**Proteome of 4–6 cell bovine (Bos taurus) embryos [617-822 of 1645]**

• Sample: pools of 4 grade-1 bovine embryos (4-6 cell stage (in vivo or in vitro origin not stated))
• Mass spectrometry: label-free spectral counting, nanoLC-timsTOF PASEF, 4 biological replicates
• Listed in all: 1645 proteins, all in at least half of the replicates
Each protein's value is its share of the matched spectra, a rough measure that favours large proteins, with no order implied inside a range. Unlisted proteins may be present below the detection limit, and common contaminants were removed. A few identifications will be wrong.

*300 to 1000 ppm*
Abl interactor 1 (ABI1) [A0A3Q1MQK6]; Acyl-CoA synthetase long chain family member 6 (ACSL6) [A0A3Q1LPX2]; Actin-related protein 2 (ACTR2) [A7MB62]; 1-acylglycerol-3-phosphate O-acyltransferase 5 (AGPAT5) [A0A3S5ZPU2]; Alkylglycerone-phosphate synthase (AGPS) [A0A3Q1NBU3]; Acidic (Leucine-rich) nuclear phosphoprotein 32 family, member E (ANP32E) [Q0VCH0]; ADP ribosylation factor 5 (ARF5) [A4IFP7]; Actin-related protein 2/3 complex subunit 4 (ARPC4) [Q148J6]; Isoaspartyl peptidase/L-asparaginase (ASRGL1) [Q32LE5]; ATP synthase F(0) complex subunit k, mitochondrial (ATP5MK) [Q3ZBI7]; V-type proton ATPase subunit d 1 (ATP6V0D1) [P61420]; Beta-1,4-galactosyltransferase 4 (B4GALT4) [F6RH18]; F-actin-capping protein subunit beta (CAPZB) [P79136]; Calcium regulated heat stable protein 1, 24kDa (CARHSP1) [Q2NKU4]; Coiled-coil domain containing 134 (CCDC134) [E1BFW1]; Coiled-coil domain containing 6 (CCDC6) [F1N091]; CD58 molecule (CD58) [F6PZJ9]; Chitinase domain-containing protein 1 (CHID1) [Q5EAB4]; CDGSH iron-sulfur domain-containing protein 2 (CISD2) [Q05B71]; Chloride intracellular channel protein 1 (CLIC1) [Q5E9B7]; Collagen alpha-1(II) chain (COL2A1) [P02459]; Coatomer subunit beta' (COPB2) [P35605]; COP9 signalosome complex subunit 2 (COPS2) [G3X736]; Cytochrome c (CYCS) [P62894]; Lipoamide acyltransferase component of branched-chain alpha-keto acid dehydrogenase complex, mitochondrial (DBT) [P11181].
Dolichyl-diphosphooligosaccharide--protein glycosyltransferase 48 kDa subunit (DDOST) [A6QPY0]; DnaJ heat shock protein family (Hsp40) member A4 (DNAJA4) [F1N6Q0]; Bcl-2-like protein 10 (E1B9B3); Enoyl-CoA delta isomerase 2 (ECI2) [A0A3Q1LP28]; ELAV-like protein (ELAVL1) [Q3ZCE2]; Band 4.1-like protein 5 (EPB41L5) [Q58CU2]; Endoplasmic reticulum lectin 1 (ERLEC1) [F1MGK3]; Exo/endonuclease G (EXOG) [E1BAZ9]; Phenylalanyl-tRNA synthetase beta subunit (FARSB) [A8E4P2]; Mitochondrial fission 1 protein (FIS1) [Q3T0I5]; Flotillin-1 (FLOT1) [Q08DN8]; FMR1 autosomal homolog 2 (FXR2) [A0A3Q1MDB8]; Elongation factor G, mitochondrial (GFM1) [E1BEJ3]; Glutamine--fructose-6-phosphate transaminase (isomerizing) (GFPT1) [F1MZY2]; G protein subunit alpha 13 (GNA13) [G5E6P3]; Guanine nucleotide-binding protein G(I)/G(S)/G(O) subunit gamma-12 (GNG12) [Q28024]; Golgi SNAP receptor complex member 1 (GOSR1) [Q2TBU3]; Histone H1.8 (H1-8) [Q3HNG7]; Heterogeneous nuclear ribonucleoprotein U (HNRNPU) [A2VDN7]; Heterogeneous nuclear ribonucleoprotein C (C1/C2) (HNRPC) [Q3SX47]; Isocitrate dehydrogenase [NADP] cytoplasmic (IDH1) [Q9XSG3]; Ragulator complex protein LAMTOR1 (LAMTOR1) [Q3T0D8]; Ragulator complex protein LAMTOR2 (LAMTOR2) [Q3T132]; LIM domain 7 (LMO7) [A0A3Q1LFJ4]; Parvalbumin (LOC112444303) [G3MZH8].
U6 snRNA-associated Sm-like protein LSm2 (LSM2) [A6QQV3]; Malate dehydrogenase, cytoplasmic (MDH1) [Q3T145]; Uncharacterized protein (MGC152281) [F1N7W0]; Transport and Golgi organization protein 1 homolog (MIA3) [Q0VC16]; Protein MIX23 (MIX23) [A4FUI1]; Methylmalonyl-CoA mutase, mitochondrial (MMUT) [Q9GK13]; Cytochrome c oxidase subunit 2 (MT-CO2) [P68530]; Myosin VA (MYO5A) [F1MHT3]; Nucleosome assembly protein 1-like 1 (NAP1L1) [A6H767]; Nicastrin (NCSTN) [A0A3Q1MDC6]; NADH dehydrogenase [ubiquinone] 1 alpha subcomplex subunit 10, mitochondrial (NDUFA10) [P34942]; Omega-amidase NIT2 (NIT2) [F1MJ59]; NPC intracellular cholesterol transporter 1 (NPC1) [A0A3Q1LT67]; Oxysterol-binding protein (OSBPL3) [F1MLJ5]; Poly(A) binding protein cytoplasmic 1 like (PABPC1L) [E1BNB4]; Polyadenylate-binding protein (PABPC4) [A4IFC3]; Uncharacterized protein (PARP12) [E1B7S1]; Prenylcysteine oxidase 1-like (PCYOX1L) [Q0P5H1]; Progesterone receptor membrane component 2 (PGRMC2) [F6QJJ8]; Phosphatidylinositol 4-kinase type 2 (PI4K2A) [A6QLN5]; Plectin (PLEC) [A0A3Q1MRS3]; Serine/threonine-protein phosphatase 2A 65 kDa regulatory subunit A alpha isoform (PPP2R1A) [Q32PI5]; cAMP-dependent protein kinase type I-alpha regulatory subunit (PRKAR1A) [P00514]; 26S proteasome regulatory subunit 6B (PSMC4) [Q3T030]; 26S proteasome non-ATPase regulatory subunit 4 (PSMD4) [Q58DA0].
Prostaglandin E synthase 2 (PTGES2) [Q66LN0]; Pyrroline-5-carboxylate reductase 3 (PYCR3) [Q58D08]; RAB32, member RAS oncogene family (RAB32) [E1BA60]; Rab3 GTPase-activating protein catalytic subunit (RAB3GAP1) [A4FUE5]; Ras-related protein Rab-5C (RAB5C) [Q58DS9]; Ras-related protein Rab-8A (RAB8A) [A4FV54]; GTP-binding nuclear protein Ran (RAN) [Q3T054]; Ras-related protein Rap-2c (RAP2C) [Q08DI5]; 2-iminobutanoate/2-iminopropanoate deaminase (RIDA) [Q3T114]; Large ribosomal subunit protein uL16 (RPL10) [Q9XSI3]; Large ribosomal subunit protein uL5 (RPL11) [Q3T087]; Large ribosomal subunit protein eL19 (RPL19) [Q3T0W9]; Large ribosomal subunit protein uL14 (RPL23) [Q3T057]; Large ribosomal subunit protein eL24 (RPL24) [Q862I1]; Large ribosomal subunit protein eL31 (RPL31) [Q56JX3]; Large ribosomal subunit protein uL18 (RPL5) [Q58DW5]; Large ribosomal subunit protein uL30 (RPL7) [Q58DT1]; Large ribosomal subunit protein eL8 (RPL7A) [Q2TBQ5]; Small ribosomal subunit protein uS13 (RPS18) [Q3T0R1]; Small ribosomal subunit protein eS19 (RPS19) [Q32PD5]; Small ribosomal subunit protein eS1 (RPS3A) [Q56JV9]; Small ribosomal subunit protein eS7 (RPS7) [A6H769]; Small ribosomal subunit protein eS8 (RPS8) [Q5E958]; Ribosome binding protein 1 (RRBP1) [F1MDC1]; Reticulon (RTN1) [F1MQZ0].
RNA transcription, translation and transport factor protein (RTRAF) [Q3T0S7]; Succinate dehydrogenase [ubiquinone] iron-sulfur subunit, mitochondrial (SDHB) [Q3T189]; Monocarboxylate transporter 1 (SLC16A1) [Q3MHW6]; Mitochondrial 2-oxoglutarate/malate carrier protein (SLC25A11) [P22292]; ADP/ATP translocase 2 (SLC25A5) [Q8SQH5]; Non-specific serine/threonine protein kinase (SLK) [G3X696]; Structural maintenance of chromosomes protein (SMC2) [F1MY41]; Synaptosomal-associated protein (SNAP23) [Q2T9M8]; ST3 beta-galactoside alpha-2,3-sialyltransferase 4 (ST3GAL4) [A0A3Q1MGH3]; Staufen double-stranded RNA binding protein 1 (STAU1) [F1MH34]; Succinate--CoA ligase [ADP/GDP-forming] subunit alpha, mitochondrial (SUCLG1) [Q58DR8]; Synaptojanin-2-binding protein (SYNJ2BP) [Q3T0C9]; Tubulin-specific chaperone E (TBCE) [Q32KS0]; Transducin (Beta)-like 2 (TBL2) [Q0P5H6]; Transcription factor A, mitochondrial (TFAM) [Q0II87]; Mitochondrial import inner membrane translocase subunit Tim21 (TIMM21) [Q3SZV6]; Transmembrane protein 205 (TMEM205) [Q32L10]; Thymopoietin (TMPO) [F1MCA8]; Target of myb1 membrane trafficking protein (TOM1) [A0A3Q1MAL1]; Mitochondrial import receptor subunit TOM22 homolog (TOMM22) [A6QPI6]; Mitochondrial import receptor subunit TOM40 homolog (TOMM40) [Q1LZB5]; Trafficking protein particle complex 12 (TRAPPC12) [A0A3Q1MK52]; GRIP domain-containing protein (TRIP11) [A0A3Q1MQ84]; Thiosulfate sulfurtransferase like domain containing 1 (TSTD1) [F1MW03]; Twinfilin-1 (TWF1) [Q56JV6].
Ubiquitin family domain containing 1 (UBFD1) [G3MZF7]; UDP-glucose glycoprotein glucosyltransferase 1 (UGGT1) [E1B9R3]; Ubiquitinyl hydrolase 1 (VCPIP1) [E1BCH9]; Tryptophan--tRNA ligase, mitochondrial (WARS2) [Q3T099]; WASH complex subunit 1 (WASHC1) [A7Z063]; WD repeat-containing protein 1 (WDR1) [Q2KJH4]; 14-3-3 protein eta (YWHAH) [P68509].

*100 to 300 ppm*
Aldehyde dehydrogenase 3 family member A2 (ALDH3A2) [A0A3Q1LJ52]; ADP-ribosylation factor 4 (ARF4) [Q3SZF2]; Rho guanine nucleotide exchange factor 37 (ARHGEF37) [F1MJ96]; Actin-related protein 2/3 complex subunit 2 (ARPC2) [Q3MHR7]; Phospholipid-transporting ATPase (ATP11C) [F1N3G6]; ATP synthase F(1) complex subunit delta, mitochondrial (ATP5F1D) [P05630]; V-type proton ATPase subunit B, brain isoform (ATP6V1B2) [P31408]; V-type proton ATPase subunit C 1 (ATP6V1C1) [P21282]; Bleomycin hydrolase (BLMH) [E1BL29]; Chromosome 10 C15orf48 homolog (C10H15orf48) [A0A3Q1M537]; Cysteinyl-tRNA synthetase (CARS1) [A4FUC8]; Cell cycle and apoptosis regulator 2 (CCAR2) [E1B9H3]; Cell division control protein 42 homolog (CDC42) [Q2KJ93]; Cadherin-1 (CDH1) [Q6R8F2]; COMM domain-containing protein 9 (COMMD9) [Q2TBN5]; Coronin (CORO6) [A0A3Q1LG34]; Cytochrome c oxidase subunit 7A1, mitochondrial (COX7A1) [P07470]; Coproporphyrinogen oxidase (CPOX) [E1BKY9]; Aspartate--tRNA ligase, cytoplasmic (DARS1) [Q3SYZ4]; Dehydrogenase/reductase SDR family member 7B (DHRS7B) [Q3T0R4].
Enhancer of mRNA-decapping protein 4 (EDC4) [A0A3Q1M752]; Eukaryotic translation initiation factor 4C (EIF1AX) [Q32LC3]; Eukaryotic translation initiation factor 4E (EIF4E) [Q9N0T5]; Eukaryotic translation initiation factor 4 gamma 2 (EIF4G2) [Q95L46]; Ectonucleotide pyrophosphatase/phosphodiesterase 1 (ENPP1) [F1MNS5]; (Bos taurus) 54 kDa protein (ENSEMBL:ENSBTAP00000018229); Endoplasmic reticulum-Golgi intermediate compartment protein 3 (ERGIC3) [Q5EAE0]; Ras GTPase-activating protein-binding protein 1 (G3BP1) [Q32LC7]; Galactokinase (GALK1) [A6H768]; Growth/differentiation factor 9 (GDF9) [Q9GK68]; Rab GDP dissociation inhibitor beta (GDI2) [P50397]; Glycoprotein M6B (GPM6B) [A0A3Q1LT94]; Beta-glucuronidase (GUSB) [A3KMY8]; High density lipoprotein binding protein (HDLBP) [A0A3Q1MUD4]; Intercellular adhesion molecule 1 (ICAM1) [Q95132]; ITPR interacting domain containing 2 (ITPRID2) [A0A3Q1LNI4]; Isovaleryl-CoA dehydrogenase, mitochondrial (IVD) [Q3SZI8]; Putative lipoyltransferase 2, mitochondrial (LIPT2) [E1BI46]; Malonyl-CoA-acyl carrier protein transacylase (MCAT) [E1BPG0]; MMAA protein (MMAA) [A6QQI8].
MTCH1 protein (MTCH1) [A7YY65]; NAD(P)H-hydrate epimerase (NAXE) [Q6QRN6]; NADH dehydrogenase [ubiquinone] 1 alpha subcomplex subunit 5 (NDUFA5) [P23935]; NADH dehydrogenase [ubiquinone] iron-sulfur protein 7, mitochondrial (NDUFS7) [P42026]; Oxysterol-binding protein (OSBPL10) [F1MFD9]; 3'-phosphoadenosine-5'-phosphosulfate synthase (PAPSS2) [Q0VC88]; Poly [ADP-ribose] polymerase (PARP16) [A0A3Q1M0E5]; Peptidyl-prolyl cis-trans isomerase D (PPID) [P26882]; Proteasome subunit alpha type-3 (PSMA3) [Q58DU5]; Proteasome subunit alpha type-6 (PSMA6) [Q2YDE4]; Proteasome subunit beta type-1 (PSMB1) [Q2TBX6]; Proteasome subunit beta type-4 (PSMB4) [Q3T108]; RAB2B, member RAS oncogene family (RAB2B) [E1BC58]; Reticulophagy regulator family member 3 (RETREG3) [E1BBW7]; Large ribosomal subunit protein eL13 (RPL13) [Q56JZ1]; Large ribosomal subunit protein uL15 (RPL27A) [Q56K03]; Large ribosomal subunit protein eL28 (RPL28) [Q3T0L7]; Small ribosomal subunit protein eS21 (RPS21) [Q32PB8]; Small ribosomal subunit protein eS25 (RPS25) [Q56JX5]; Small ribosomal subunit protein eS28 (RPS28) [Q56JX6].
Succinate dehydrogenase [ubiquinone] flavoprotein subunit, mitochondrial (SDHA) [P31039]; SEL1L adaptor subunit of ERAD E3 ubiquitin ligase (SEL1L) [F1MGJ5]; Selenoprotein F (SELENOF) [A8YXY3]; Serpin A3-4 (SERPINA3-4/SERPINA3-3) [A2I7N0]; Solute carrier family 25 (Carnitine/acylcarnitine translocase), member 20 (SLC25A20) [Q3SZA4]; Serine-threonine kinase receptor-associated protein (STRAP) [Q5E959]; TCL1 family AKT coactivator A (TCL1A) [E1BB92]; Mitochondrial import inner membrane translocase subunit TIM50 (TIMM50) [Q3SZB3]; Transmembrane p24 trafficking protein 4 (TMED4) [F1N6C2]; Trafficking protein particle complex 8 (TRAPPC8) [A0A3Q1N5L8]; Thioredoxin domain-containing protein 12 (TXNDC12) [Q5E936]; Cytochrome b-c1 complex subunit 7 (UQCRB) [P00129]; Serine/threonine-protein kinase VRK1 (VRK1) [Q32PI1]; WASH complex subunit 5 (WASHC5) [F1MKJ5].